# MPC1 (Mitochondrial pyruvate carrier) in Sus scrofa

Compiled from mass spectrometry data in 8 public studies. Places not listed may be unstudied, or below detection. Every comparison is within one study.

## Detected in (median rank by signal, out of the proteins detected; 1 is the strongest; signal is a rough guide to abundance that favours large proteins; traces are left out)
* heart left ventricle  no. 540 of 2400 (2 studies, 500 to 590)
* lung  no. 2000 of 6100 (1 study)
* liver  no. 1600 of 3700 (2 studies, 1100 to 2100)
* cerebral cortex  no. 3000 of 4600 (1 study)
* pancreatic ductal organoids  no. 4100 of 8300 (1 study)
* caudate nucleus  no. 3400 of 5100 (1 study)

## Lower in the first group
* backfat of Ningxiang barrow pigs; 360 days vs 60 days of age: 1.3x (n=3)